## SNRPA U1 small nuclear ribonucleoprotein A in Bos taurus

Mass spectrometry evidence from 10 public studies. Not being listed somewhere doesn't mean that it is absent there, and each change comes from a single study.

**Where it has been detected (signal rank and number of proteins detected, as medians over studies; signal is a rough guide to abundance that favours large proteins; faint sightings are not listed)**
- myoblasts  rank 260 of 4800 (1 study)
- MDBK cells  rank 320 of 3100 (1 study)
- MDBK cells (Bos taurus with Caprine alphaherpesvirus 1)  rank 320 of 3100 (1 study)
- soft palate epithelial cells (Bos taurus with Foot-and-mouth disease virus)  rank 530 of 2400 (1 study)
- cumulus cells  rank 950 of 2100 (1 study)
- blastocyst  rank 1100 of 2300 (1 study)
- kidney  rank 1800 of 5200 (1 study)
- rumen epithelium  rank 1400 of 3000 (1 study)
- anterior pituitary  rank 1800 of 3800 (1 study)
- testis  rank 2400 of 4400 (1 study)
- granulosa cells  rank 2300 of 4100 (1 study)